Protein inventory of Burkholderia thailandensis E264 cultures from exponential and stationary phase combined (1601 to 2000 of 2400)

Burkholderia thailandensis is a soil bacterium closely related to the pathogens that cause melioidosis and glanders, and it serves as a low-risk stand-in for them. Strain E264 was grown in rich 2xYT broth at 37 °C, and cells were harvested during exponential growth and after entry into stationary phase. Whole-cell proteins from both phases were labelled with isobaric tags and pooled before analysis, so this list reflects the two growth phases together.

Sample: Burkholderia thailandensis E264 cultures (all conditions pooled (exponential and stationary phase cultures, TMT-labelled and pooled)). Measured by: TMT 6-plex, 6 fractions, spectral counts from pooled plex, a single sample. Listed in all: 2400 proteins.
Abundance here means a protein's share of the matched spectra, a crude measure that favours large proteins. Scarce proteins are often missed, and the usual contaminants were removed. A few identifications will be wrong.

1601. BTH_I1790 – Rrf2 family protein	140 ppm
1602. BTH_I2189 – Polysaccharide deacetylase family protein	140 ppm
1603. BTH_I2162 – Glycosyl transferase, group 1 family protein	140 ppm
1604. BTH_I2134 – D-amino acid dehydrogenase, small subunit, putative	140 ppm
1605. BTH_I2107 – MEKHLA domain-containing protein	140 ppm
1606. BTH_I1970 – Cysteine synthase/cystathionine beta-synthase family protein	140 ppm
1607. BTH_I1809 – Anaerobic ribonucleoside-triphosphate reductase	140 ppm
1608. pgl – 6-phosphogluconolactonase	140 ppm
1609. BTH_I1463 – Putative pre-16S rRNA nuclease	140 ppm
1610. BTH_I1312 – Deoxynucleoside kinase family protein	140 ppm
1611. BTH_II1319 – DnaK-related protein	140 ppm
1612. BTH_II1453 – Transcriptional regulator, LysR family	140 ppm
1613. BTH_II1771 – Amylo-alpha-1,6-glucosidase family	140 ppm
1614. BTH_I2334 – Iron-containing redox enzyme family protein	140 ppm
1615. galU-3 – UTP--glucose-1-phosphate uridylyltransferase	140 ppm
1616. BTH_I3211 – Aminotransferase, DegT/DnrJ/EryC1/StrS family	140 ppm
1617. BTH_I1596 – Chorismate mutase	140 ppm
1618. BTH_I0546 – N-acyl-D-amino-acid deacylase family protein	140 ppm
1619. rpsU2 – Small ribosomal subunit protein bS21B	140 ppm
1620. mnmE – tRNA modification GTPase MnmE	140 ppm
1621. BTH_I3122 – 2-hydroxy-3-oxopropionate reductase, putative	140 ppm
1622. BTH_I2959 – Type VI secretion system baseplate subunit TssG	140 ppm
1623. BTH_I2952 – Peptidase_M15_4 domain-containing protein	140 ppm
1624. BTH_I2927 – Peptidase, M24 family protein	140 ppm
1625. BTH_I2853 – Membrane protein, putative	140 ppm
1626. BTH_I2811 – GSCFA domain-containing protein	140 ppm
1627. BTH_I2156 – Phosphinothricin acetyltransferase	140 ppm
1628. BTH_I0058 – PaaX_C domain-containing protein	140 ppm
1629. smpB – SsrA-binding protein	140 ppm
1630. rimI – [Ribosomal protein S18]-alanine N-acetyltransferase	140 ppm
1631. BTH_I1967 – Glycosyl transferase, group 2 family protein	140 ppm
1632. BTH_I1852 – Nitrate reductase, delta subunit	140 ppm
1633. BTH_I1374 – TolA protein superfamily	140 ppm
1634. BTH_I1297 – Hydrolase, carbon-nitrogen family	140 ppm
1635. BTH_I0615 – Response regulator	140 ppm
1636. BTH_I0491 – Carbohydrate isomerase, KpsF/GutQ family	140 ppm
1637. BTH_I0382 – UPF0250 protein BTH_I0382	140 ppm
1638. bioD – ATP-dependent dethiobiotin synthetase BioD	140 ppm
1639. BTH_I0292 – Short-chain dehydrogenase	140 ppm
1640. ttcA – tRNA-cytidine(32) 2-sulfurtransferase	140 ppm
1641. BTH_I1175 – Transcriptional regulator, IclR family	140 ppm
1642. BTH_I2283 – Sigma-54 dependent transcriptional regulator	140 ppm
1643. BTH_I0674 – Histidine kinase	140 ppm
1644. BTH_II1558 – H-NS histone family protein	140 ppm
1645. BTH_II0587 – Transcriptional regulator, LysR family	140 ppm
1646. BTH_II0671 – Bkd operon transcriptional regulator	140 ppm
1647. BTH_II0774 – Type IV pilus biogenesis protein, putative	140 ppm
1648. lipB – Octanoyltransferase	140 ppm
1649. BTH_I0557 – Thiopurine S-methyltransferase family protein	140 ppm
1650. BTH_I1073 – NADH dehydrogenase I, M subunit	140 ppm
1651. rplU – Large ribosomal subunit protein bL21	140 ppm
1652. BTH_I1462 – UPF0301 protein BTH_I1462	140 ppm
1653. BTH_I1219 – Gluconate permease, putative	140 ppm
1654. BTH_II1668 – Polyketide biosynthesis enoyl-CoA hydratase	140 ppm
1655. BTH_II2024 – Protein TonB	140 ppm
1656. BTH_II2323 – DUF4015 domain-containing protein	140 ppm
1657. ycgR – Flagellar brake protein YcgR	140 ppm
1658. BTH_I0361 – Transcriptional regulator, IclR family	140 ppm
1659. BTH_I0370 – Biotin--protein ligase	140 ppm
1660. BTH_I0401 – C4-dicarboxylate transport transcriptional regulatory protein	140 ppm
1661. BTH_I0513 – FHA domain protein	140 ppm
1662. BTH_II0534 – DGPF domain protein	140 ppm
1663. BTH_II2102 – Transcriptional regulator, GntR family	120 ppm
1664. BTH_II1278 – Major facilitator superfamily protein superfamily	120 ppm
1665. BTH_II1301 – MutT/nudix family protein	120 ppm
1666. mgtA – Magnesium-transporting ATPase, P-type 1	120 ppm
1667. msrA – Peptide methionine sulfoxide reductase MsrA	120 ppm
1668. BTH_II2128 – Transcriptional regulator, TetR family	120 ppm
1669. BTH_II2204 – Indole-3-acetamide hydrolase-related protein	120 ppm
1670. dapF – Diaminopimelate epimerase	120 ppm
1671. BTH_I0305 – Outer membrane porin	120 ppm
1672. fdxH – Formate dehydrogenase, beta subunit	120 ppm
1673. BTH_I0757 – Uncharacterized ACR, COG1430, putative	120 ppm
1674. BTH_II0978 – Transcriptional regulator, GntR family	120 ppm
1675. rpmI – Large ribosomal subunit protein bL35	120 ppm
1676. BTH_II0576 – Transcriptional regulator, AraC family	120 ppm
1677. BTH_II0525 – Oxidoreductase, zinc-binding dehydrogenase family protein	120 ppm
1678. BTH_II0445 – ABC transporter, ATP-binding protein	120 ppm
1679. BTH_II0301 – Methlytransferase, UbiE/COQ5 family	120 ppm
1680. BTH_I2196 – Xcc1710-like domain-containing protein	120 ppm
1681. greB – Transcription elongation factor GreB	120 ppm
1682. BTH_I2789 – Methyltransf_11 domain-containing protein	120 ppm
1683. BTH_II2134 – Lipoprotein	120 ppm
1684. BTH_I1855 – Nitrate/nitrite transporter	120 ppm
1685. BTH_I1313 – 2-amino-4-hydroxy-6-hydroxymethyldihydropteridine pyrophosphokinase	120 ppm
1686. BTH_I1155 – Histone H1	120 ppm
1687. purT – Formate-dependent phosphoribosylglycinamide formyltransferase	120 ppm
1688. BTH_I1475 – Acetyltransferase	120 ppm
1689. BTH_II0225 – Oxidoreductase, short-chain dehydrogenase/reductase family	120 ppm
1690. rnc – Ribonuclease 3	120 ppm
1691. BTH_I2619 – Flavodoxin	120 ppm
1692. BTH_I1768 – YdjC-like family protein	120 ppm
1693. map-2 – Methionine aminopeptidase	120 ppm
1694. BTH_I2378 – ABC transporter, periplasmic glycine/betaine-binding protein, putative	120 ppm
1695. cobI – Precorrin-2 C(20)-methyltransferase	120 ppm
1696. BTH_I2413 – Inclusion body family protein	120 ppm
1697. rbsK – Ribokinase	120 ppm
1698. BTH_I2624 – Transcriptional regulator	120 ppm
1699. trmD – tRNA (guanine-N(1)-)-methyltransferase	120 ppm
1700. BTH_I2875 – COX2_CUA domain-containing protein	120 ppm
1701. BTH_I2943 – MTS domain-containing protein	120 ppm
1702. msrP – Protein-methionine-sulfoxide reductase catalytic subunit MsrP	120 ppm
1703. BTH_I3105 – Transcriptional regulator, AsnC family	120 ppm
1704. BTH_I3232 – Site-specific recombinase, phage integrase family	120 ppm
1705. BTH_I3343 – Glutamine amidotransferase class-I domain protein, putative	120 ppm
1706. pgsA – CDP-diacylglycerol--glycerol-3-phosphate 3-phosphatidyltransferase	120 ppm
1707. BTH_I1461 – Uncharacterized protein	120 ppm
1708. BTH_I1748 – Acetyltransferase, GNAT family	120 ppm
1709. BTH_II1702 – Transcriptional regulator, TetR family	120 ppm
1710. BTH_I2080 – Uncharacterized protein	120 ppm
1711. BTH_I2265 – Uncharacterized protein	120 ppm
1712. BTH_II0441 – Transcriptional regulator, TetR family	120 ppm
1713. BTH_II0659 – Transcriptional regulator, GntR family	120 ppm
1714. BTH_II0987 – Possible glutathione S-transferase P subunit	120 ppm
1715. BTH_II1517 – Nucleoside diphosphate kinase regulator, putative	120 ppm
1716. BTH_II2127 – Transcriptional regulator, IclR family	120 ppm
1717. BTH_I0889 – Amino acid ABC transporter, permease protein	120 ppm
1718. gspK – General secretion pathway protein K	120 ppm
1719. BTH_I0154 – Peptidase family M48 family	120 ppm
1720. BTH_I0299 – N-acylglucosamine 2-epimerase (GlcNAc 2-epimerase) family	120 ppm
1721. BTH_I0302 – Sodium/bile acid symporter family protein	120 ppm
1722. BTH_I0313 – Hydroxymethylglutaryl-CoA lyase	120 ppm
1723. BTH_I0457 – Lipid A deacylase	120 ppm
1724. BTH_II1672 – Acyl carier protein-related protein	120 ppm
1725. BTH_II1712 – Methyltransf_33 domain-containing protein	120 ppm
1726. BTH_II2039 – Oxidoreductase, aldo/keto reductase family	120 ppm
1727. BTH_II2156 – Squalene/phytoene synthase family protein	120 ppm
1728. BTH_II2326 – Imm52 domain-containing protein	120 ppm
1729. BTH_II1979 – Glycosyl transferase, family 2:Mitochondrial substrate carrier	120 ppm
1730. BTH_II1907 – NTP_transf_3 domain-containing protein	120 ppm
1731. BTH_II1781 – Outer membrane protein, OMP85 family, putative	120 ppm
1732. BTH_II1738 – MltA-interacting protein MipA family	120 ppm
1733. BTH_II1576 – Monooxygenase family protein	120 ppm
1734. BTH_II1406 – CENP-V/GFA domain-containing protein	120 ppm
1735. BTH_II1142 – Polyphosphate kinase	120 ppm
1736. acdS – 1-aminocyclopropane-1-carboxylate deaminase	120 ppm
1737. BTH_II0500 – Histidine kinase	120 ppm
1738. selA – L-seryl-tRNA(Sec) selenium transferase	120 ppm
1739. BTH_II0803 – Oxidoreductase, FAD/FMN-binding	120 ppm
1740. BTH_II1160 – Zinc-type alcohol dehydrogenase-like protein	120 ppm
1741. BTH_II1377 – Sensor protein	120 ppm
1742. BTH_II1700 – DJ-1/PfpI family protein	120 ppm
1743. azoR – FMN-dependent NADH:quinone oxidoreductase	120 ppm
1744. BTH_I2775 – Dihydropteroate synthase	120 ppm
1745. BTH_I2717 – Phage integrase	120 ppm
1746. xylB-1 – Xylulose kinase	120 ppm
1747. queC – 7-cyano-7-deazaguanine synthase	120 ppm
1748. BTH_I0217 – Oxidoreductase, FAD-binding family protein	120 ppm
1749. BTH_I0221 – Dipeptide ABC transporter, permease protein	120 ppm
1750. BTH_I0232 – 5-formyltetrahydrofolate cyclo-ligase	120 ppm
1751. plcN – Phospholipase C	120 ppm
1752. BTH_I0701 – Transcriptional regulator, putative	120 ppm
1753. BTH_I0727 – AMP-binding enzyme domain protein	120 ppm
1754. recR – Recombination protein RecR	120 ppm
1755. msbA – ATP-dependent lipid A-core flippase	120 ppm
1756. BTH_I1053 – Lipoprotein, putative	120 ppm
1757. BTH_I1657 – Leucine-responsive regulatory protein	120 ppm
1758. BTH_I1698 – Uncharacterized ACR, YkgG family COG1556 family	120 ppm
1759. BTH_I2015 – ArsC family subfamily	120 ppm
1760. BTH_I2166 – Asparaginase family protein	120 ppm
1761. BTH_II1766 – Histidine kinase	120 ppm
1762. BTH_II1973 – Unnamed protein product Some similarities with probable aminopeptidase	120 ppm
1763. BTH_II2029 – DUF1857 domain-containing protein	120 ppm
1764. BTH_I0034 – Methyltransferase	120 ppm
1765. BTH_I0620 – YbbB	120 ppm
1766. xseA – Exodeoxyribonuclease 7 large subunit	120 ppm
1767. BTH_I1009 – dTTP/UTP pyrophosphatase	120 ppm
1768. BTH_I1237 – Glutathione S-transferase, putative	120 ppm
1769. BTH_I1390 – Glutaryl-CoA dehydrogenase	120 ppm
1770. BTH_I1563 – Replication-associated recombination protein A	120 ppm
1771. hutG – N-formylglutamate amidohydrolase	120 ppm
1772. BTH_II1463 – DNA helicase	120 ppm
1773. fliF-1 – Flagellar M-ring protein FliF	120 ppm
1774. BTH_I1689 – DUF4088 domain-containing protein	120 ppm
1775. BTH_I3143 – Site-specific DNA-methyltransferase (adenine-specific)	120 ppm
1776. BTH_I0052 – Molybdenum cofactor biosynthesis protein F	120 ppm
1777. BTH_I0363 – Enoyl-CoA hydratase/isomerase family protein	120 ppm
1778. BTH_II0973 – Hydroxypyruvate isomerase	120 ppm
1779. BTH_I3342 – Oxidoreductase, FAD/FMN-binding	120 ppm
1780. BTH_II0906 – Phosphocarrier protein HPr	120 ppm
1781. BTH_II0884 – UPF0261 protein BTH_II0884	120 ppm
1782. BTH_II0826 – Type III secretion system protein BsaM	120 ppm
1783. BTH_II0585 – Sensor histidine kinase	120 ppm
1784. BTH_II0375 – Sensor protein	120 ppm
1785. BTH_I2858 – Iron compound ABC transporter, ATP-binding protein, putative	100 ppm
1786. BTH_I3118 – ISBma1, transposase	100 ppm
1787. BTH_I1753 – Trehalose-6-phosphate synthase	100 ppm
1788. BTH_I3108 – Pyruvate ferredoxin/flavodoxin oxidoreductase family protein	100 ppm
1789. BTH_I2751 – Aldose 1-epimerase family	100 ppm
1790. BTH_II0903 – DNA-binding response regulator	100 ppm
1791. BTH_II1108 – Beta-lactamase	100 ppm
1792. BTH_II1207 – Carboxymuconolactone decarboxylase family protein	100 ppm
1793. BTH_II1308 – Putative exported protein	100 ppm
1794. BTH_II1746 – Isoquinoline 1-oxidoreductase, alpha subunit	100 ppm
1795. BTH_II1835 – ABC transporter domain protein	100 ppm
1796. engB – Probable GTP-binding protein EngB	100 ppm
1797. BTH_I2541 – TadZ_N domain-containing protein	100 ppm
1798. prpR – Propionate catabolism operon regulatory protein PrpR	100 ppm
1799. BTH_II2089 – Post-SET domain-containing protein	100 ppm
1800. BTH_II0328 – Transcriptional regulator, LysR family	100 ppm
1801. dapA-1 – 4-hydroxy-tetrahydrodipicolinate synthase	100 ppm
1802. BTH_I2685 – Hydrolase	100 ppm
1803. BTH_I0497 – Membrane protein, putative	100 ppm
1804. BTH_I0511 – Uncharacterized protein	100 ppm
1805. BTH_I0831 – EVE domain-containing protein	100 ppm
1806. panD – Aspartate 1-decarboxylase	100 ppm
1807. BTH_I0859 – Superoxide dismutase, Cu-Zn	100 ppm
1808. aroQ – 3-dehydroquinate dehydratase	100 ppm
1809. BTH_I1229 – Glutamine amidotransferases class-II domain protein	100 ppm
1810. dtd – D-aminoacyl-tRNA deacylase	100 ppm
1811. ruvA – Holliday junction branch migration complex subunit RuvA	100 ppm
1812. BTH_I1902 – Sua5/YciO/YrdC/YwlC family protein	100 ppm
1813. ispD – 2-C-methyl-D-erythritol 4-phosphate cytidylyltransferase	100 ppm
1814. BTH_I2303 – Polyhydroxybutyrate depolymerase	100 ppm
1815. BTH_I2401 – CbiG protein/precorrin-3B C17-methyltransferase	100 ppm
1816. phoB – Phosphate regulon transcriptional regulatory protein PhoB	100 ppm
1817. BTH_II0518 – OsmC-like protein superfamily	100 ppm
1818. BTH_I2816 – Lipoprotein	100 ppm
1819. gph-2 – Phosphoglycolate phosphatase	100 ppm
1820. BTH_I2984 – Membrane protein, putative	100 ppm
1821. BTH_I3168 – Flagella-associated GTP-binding protein	100 ppm
1822. BTH_I3183 – Chemotaxis response regulator	100 ppm
1823. BTH_I3340 – Sensor protein QseC	100 ppm
1824. BTH_I0815 – DUF934 domain-containing protein	100 ppm
1825. BTH_I0542 – Transcriptional regulator, MarR family	100 ppm
1826. BTH_I0502 – Hydrolase	100 ppm
1827. BTH_II1989 – Acetolactate synthase II, large subunit	100 ppm
1828. BTH_II1216 – D-cysteine desulfhydrase, putative	100 ppm
1829. BTH_II1113 – Dipeptide ABC transporter periplasmic dipeptide-binding protein, putative	100 ppm
1830. BTH_II0883 – PEP_hydrolase domain-containing protein	100 ppm
1831. BTH_II0042 – Oxidoreductase, short chain dehydrogenase/reductase family	100 ppm
1832. cutC – Copper homeostasis protein CutC	100 ppm
1833. BTH_I2754 – DUF2288 domain-containing protein	100 ppm
1834. BTH_I0162 – Histidine kinase	100 ppm
1835. BTH_I0342 – COG3012:Uncharacterized BCR	100 ppm
1836. BTH_I0411 – PTS system, fructose-specific IIA component	100 ppm
1837. bioC – Malonyl-[acyl-carrier protein] O-methyltransferase	100 ppm
1838. nagA – N-acetylglucosamine-6-phosphate deacetylase	100 ppm
1839. BTH_I0540 – Peptidase	100 ppm
1840. pdxA – 4-hydroxythreonine-4-phosphate dehydrogenase	100 ppm
1841. BTH_I1032 – Amidase family protein	100 ppm
1842. thiL – Thiamine-monophosphate kinase	100 ppm
1843. BTH_I1272 – YceI-like family protein	100 ppm
1844. BTH_I1289 – Glycolate oxidase iron-sulfur subunit	100 ppm
1845. nadK – NAD kinase	100 ppm
1846. BTH_I1365 – Fatty acid desaturase family protein, putative	100 ppm
1847. BTH_I1375 – TolR protein	100 ppm
1848. BTH_I1442 – WYL domain-containing protein	100 ppm
1849. BTH_I1738 – EF-P arginine rhamnosyltransferase	100 ppm
1850. BTH_I1787 – Ubiquinol oxidase, subunit I	100 ppm
1851. BTH_I1858 – Acyltransferase family protein	100 ppm
1852. BTH_I0283 – Copper-translocating P-type ATPase	100 ppm
1853. gshA-1 – Glutamate--cysteine ligase	100 ppm
1854. BTH_I2124 – Sigma 54 modulation protein, putative	100 ppm
1855. BTH_II2081 – Transcriptional regulator, GntR family	100 ppm
1856. BTH_II1357 – Gp30	100 ppm
1857. BTH_II1266 – Formate hydrogenlyase subunit 7	100 ppm
1858. BTH_II1213 – Peptide synthetase-like protein	100 ppm
1859. BTH_I0265 – Transposase, putative	100 ppm
1860. BTH_II0293 – Transcriptional regulator, TetR family, putative	100 ppm
1861. BTH_II0283 – Isochorismatase family protein family	100 ppm
1862. tatA – Sec-independent protein translocase protein TatA	100 ppm
1863. BTH_II1954 – Oxidoreductase, FAD-binding	100 ppm
1864. rbfA – Ribosome-binding factor A	100 ppm
1865. amrR – Regulator AmrR	100 ppm
1866. BTH_I1712 – Tetrapyrrole methylase family protein	100 ppm
1867. proC – Pyrroline-5-carboxylate reductase	100 ppm
1868. BTH_I1166 – UDP-N-acetylmuramate--alanine ligase	100 ppm
1869. BTH_I0504 – Uncharacterized protein	100 ppm
1870. BTH_I0084 – Glyoxalase family protein	100 ppm
1871. BTH_II1460 – TrkA domain protein	100 ppm
1872. BTH_II0495 – DUF445 domain-containing protein	100 ppm
1873. BTH_I2093 – Histidine kinase	100 ppm
1874. BTH_I2125 – ATPase	100 ppm
1875. c552 – Cytochrome c family protein	100 ppm
1876. BTH_I1223 – Transcriptional regulator, LysR family	100 ppm
1877. BTH_I1042 – DUF3106 domain-containing protein	100 ppm
1878. BTH_I1031 – DUF924 domain-containing protein	100 ppm
1879. BTH_I0948 – EAL/GGDEF domain protein	100 ppm
1880. BTH_I0799 – LysR family transcriptional regulator	100 ppm
1881. ubiJ – Ubiquinone biosynthesis accessory factor UbiJ	100 ppm
1882. BTH_I0307 – NMO domain-containing protein	100 ppm
1883. BTH_I0298 – Fructokinase, putative	100 ppm
1884. BTH_I0098 – DUF2290 domain-containing protein	100 ppm
1885. fliM – Flagellar motor switch protein FliM	100 ppm
1886. BTH_I0068 – CHAP domain-containing protein	100 ppm
1887. BTH_II2312 – Intracellular polyhydroxyalkanoate depolymerase	100 ppm
1888. BTH_II2284 – Transcriptional regulator, GntR family	100 ppm
1889. BTH_II1798 – Enoyl-CoA hydratase/isomerase family	100 ppm
1890. macB – Macrolide export ATP-binding/permease protein MacB	100 ppm
1891. BTH_II1486 – Amidase family protein	100 ppm
1892. BTH_II1376 – DNA-binding response regulator IrlR	100 ppm
1893. BTH_II0537 – N-acetylmuramoyl-L-alanine amidase domain protein	100 ppm
1894. BTH_I1126 – DUF721 domain-containing protein	100 ppm
1895. BTH_I1238 – Thiol:disulfide oxidoreductase	100 ppm
1896. BTH_I2249 – Lipoprotein, putative	100 ppm
1897. BTH_I1797 – ABC transporter	100 ppm
1898. BTH_I2374 – Methyl-accepting chemotaxis protein	100 ppm
1899. BTH_I2419 – Cyclic peptide ABC transporter, ATP-binding protein	100 ppm
1900. BTH_I2657 – Pyrophosphatase, MutT/nudix family	100 ppm
1901. BTH_I2669 – Peptidase_M15_4 domain-containing protein	100 ppm
1902. BTH_I2718 – Probable acetyltransferase STY4148	100 ppm
1903. ung – Uracil-DNA glycosylase	100 ppm
1904. BTH_I3009 – ABC transporter, ATP-binding protein	100 ppm
1905. cyaY – Iron-sulfur cluster assembly protein CyaY	100 ppm
1906. BTH_I3151 – Metallo-beta-lactamase family protein	100 ppm
1907. BTH_I3154 – Cation efflux family protein	100 ppm
1908. BTH_I3159 – Oxidoreductase, 2-nitropropane dioxygenase family	100 ppm
1909. BTH_I3185 – Chemotaxis MotA protein	100 ppm
1910. BTH_I3207 – Hydrolase, alpha/beta fold family	100 ppm
1911. BTH_I3276 – Gp48	100 ppm
1912. rlmN – Dual-specificity RNA methyltransferase RlmN	100 ppm
1913. BTH_I2202 – MPT synthase subunit 2	100 ppm
1914. clsA – Cardiolipin synthase A	100 ppm
1915. BTH_II1764 – SIS domain protein	100 ppm
1916. BTH_I1092 – Lipoprotein transmembrane	86 ppm
1917. BTH_I0966 – Cytochrome c, class IC:Cytochrome c, class I	86 ppm
1918. BTH_I0988 – Lipoprotein, putative	86 ppm
1919. BTH_I0720 – Uncharacterized BCR, YhhW family COG1741 family	86 ppm
1920. apt – Adenine phosphoribosyltransferase	86 ppm
1921. BTH_I0433 – Cytochrome C oxidase subunit I	86 ppm
1922. BTH_I0432 – SURF1-like protein	86 ppm
1923. dctA – C4-dicarboxylate transport protein	86 ppm
1924. BTH_I0197 – Flagellum-specific ATP synthase FliI	86 ppm
1925. queE – 7-carboxy-7-deazaguanine synthase	86 ppm
1926. BTH_II2335 – DNA-binding response regulator, LuxR family	86 ppm
1927. BTH_II2255 – Microcystinase C	86 ppm
1928. BTH_I0094 – Phage integrase	86 ppm
1929. hpaE – 5-carboxymethyl-2-hydroxymuconate semialdehyde dehydrogenase	86 ppm
1930. mmsA-2 – Methylmalonate-semialdehyde dehydrogenase	86 ppm
1931. BTH_II1358 – Gp29	86 ppm
1932. BTH_II1303 – Deoxyuridylate hydroxymethyltransferase, putative	86 ppm
1933. BTH_II1297 – Glutamyl-tRNA amidotransferase	86 ppm
1934. BTH_II1212 – Syringomycin biosynthesis enzyme, putative	86 ppm
1935. BTH_II0892 – Oxidoreductase, FAD-binding	86 ppm
1936. BTH_II0467 – Isochorismatase family protein	86 ppm
1937. BTH_II0456 – DUF3564 domain-containing protein	86 ppm
1938. BTH_II0599 – Probable inner membrane protein BTH_II0599	86 ppm
1939. xseB – Exodeoxyribonuclease 7 small subunit	86 ppm
1940. BTH_II1264 – Hydrogenase-4 component F	86 ppm
1941. BTH_II1369 – YbaK / prolyl-tRNA synthetases-associated domain family protein	86 ppm
1942. BTH_II1371 – Adenosine specific kinase	86 ppm
1943. BTH_II1540 – MoaF protein	86 ppm
1944. BTH_II1776 – Uncharacterized protein	86 ppm
1945. BTH_II2148 – Ubiquinol oxidase family protein	86 ppm
1946. BTH_I0218 – High-potential iron-sulfur protein	86 ppm
1947. moaC – Cyclic pyranopterin monophosphate synthase	86 ppm
1948. BTH_I0896 – ABC transporter, permease protein	86 ppm
1949. rppH – RNA pyrophosphohydrolase	86 ppm
1950. BTH_I3256 – Lipoprotein, putative	86 ppm
1951. BTH_I1193 – Glyoxalase family protein	86 ppm
1952. BTH_I2936 – Cold-shock domain family protein-related protein	86 ppm
1953. paaF-1 – Phenylacetate-coenzyme A ligase	86 ppm
1954. BTH_I2576 – DNA-binding protein	86 ppm
1955. BTH_I2513 – Amino acid ABC transporter, permease protein	86 ppm
1956. BTH_I1961 – Sulfotransferase family protein	86 ppm
1957. BTH_I1671 – Molybdopterin biosynthesis mog protein	86 ppm
1958. BTH_I1555 – Maltose ABC transporter, permease protein, putative	86 ppm
1959. BTH_I1190 – Ribonuclease SA	86 ppm
1960. BTH_I3334 – Transcriptional regulator, LysR family	86 ppm
1961. BTH_I3275 – Type II toxin-antitoxin system RelE/ParE family toxin	86 ppm
1962. BTH_I3172 – 3-demethylubiquinone-9 3-methyltransferase	86 ppm
1963. rsmI – Ribosomal RNA small subunit methyltransferase I	86 ppm
1964. gmhA – Phosphoheptose isomerase	86 ppm
1965. BTH_I3012 – Amino acid carrier protein	86 ppm
1966. BTH_I2886 – Transcriptional regulator, AraC family	86 ppm
1967. BTH_I2868 – AcrB/AcrD/AcrF family protein	86 ppm
1968. BTH_I2812 – WcbI domain-containing protein	86 ppm
1969. BTH_I2800 – Malonate decarboxylase, gamma subunit	86 ppm
1970. BTH_I2572 – Uncharacterized protein	86 ppm
1971. BTH_I2109 – Endonuclease Nuc	86 ppm
1972. BTH_I2100 – Tox-REase-5 domain-containing protein	86 ppm
1973. BTH_I2077 – Uncharacterized protein	86 ppm
1974. fabZ – 3-hydroxyacyl-[acyl-carrier-protein] dehydratase FabZ	86 ppm
1975. BTH_I1901 – Phosphoesterase, putative	86 ppm
1976. BTH_I1845 – Histidine kinase	86 ppm
1977. BTH_I1693 – CreA protein	86 ppm
1978. BTH_I1554 – ABC transporter, membrane permease	86 ppm
1979. BTH_I1540 – Doc protein	86 ppm
1980. BTH_I1425 – Glycerophosphoryl diester phosphodiesterase family protein	86 ppm
1981. BTH_II2193 – Proline iminopeptidase	86 ppm
1982. BTH_II1851 – Metallopeptidase domain protein	86 ppm
1983. bopE – Guanine nucleotide exchange factor BopE	86 ppm
1984. BTH_II1806 – SPFH domain/Band 7 family protein	86 ppm
1985. BTH_I1648 – Histone deacetylase family protein	86 ppm
1986. BTH_I1874 – Iron-sulfur cluster assembly transcription factor IscR	86 ppm
1987. map-1 – Methionine aminopeptidase	86 ppm
1988. BTH_I2160 – Mechanosensitive ion channel family protein	86 ppm
1989. BTH_II2137 – Uncharacterized protein	86 ppm
1990. glcB – Malate synthase G	86 ppm
1991. BTH_II1875 – Multidrug resistance protein	86 ppm
1992. BTH_II1765 – DNA-binding response regulator	86 ppm
1993. BTH_II0896 – Aminotransferase family protein	86 ppm
1994. BTH_II1678 – Ser/Thr protein phosphatase family	86 ppm
1995. BTH_II1671 – Polyketide beta-ketoacyl synthase, putative	86 ppm
1996. BTH_II1505 – Transcriptional regulator, IclR family	86 ppm
1997. BTH_II1368 – HTH cro/C1-type domain-containing protein	86 ppm
1998. BTH_II1225 – Hypothetical phosphopantetheine-containing protein	86 ppm
1999. BTH_II1151 – DUF2322 domain-containing protein	86 ppm
2000. BTH_II0960 – Glyoxalase family protein family	86 ppm